Danio rerio gsna Gelsolin

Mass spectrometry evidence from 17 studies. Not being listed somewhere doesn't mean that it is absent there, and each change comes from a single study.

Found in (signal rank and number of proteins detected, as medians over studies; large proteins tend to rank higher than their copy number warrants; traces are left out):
- atrium: #110 of 5300 (1 study)
- PAC2 cells: #230 of 6400 (1 study)
- ventricle: #330 of 5000 (1 study)
- eye: #270 of 1700 (2 studies)
- telencephalon: #290 of 700 (1 study)
- medulla oblongata: #270 of 580 (1 study)
- heart: #400 of 1200 (1 study)
- testis: #400 of 1100 (1 study)
- gastrointestinal tract: #500 of 1700 (1 study)
- larval trunk: #1100 of 5700 (1 study)
- sperm: #980 of 4700 (1 study)
- liver: #870 of 3000 (2 studies, 470 to 1300)
- larva: #1100 of 3700 (2 studies, 690 to 1600)
- embryo: #1600 of 5700 (2 studies, 1200 to 2100)
- endothelial cells: #1200 of 2000 (1 study)

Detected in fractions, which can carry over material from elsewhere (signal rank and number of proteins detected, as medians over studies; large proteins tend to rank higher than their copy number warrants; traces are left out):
- lens, cortex: #220 of 1600 (1 study)
- lens, nucleus: #340 of 1500 (1 study)

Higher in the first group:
- bbs1 knockout vs wild type [whole eyes of adult zebrafish]: 1.7x (n=4)

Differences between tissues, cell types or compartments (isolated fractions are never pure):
- lens nucleus vs lens cortex [lens of adult wild-type AB zebrafish]: 1.7x lower (n=3)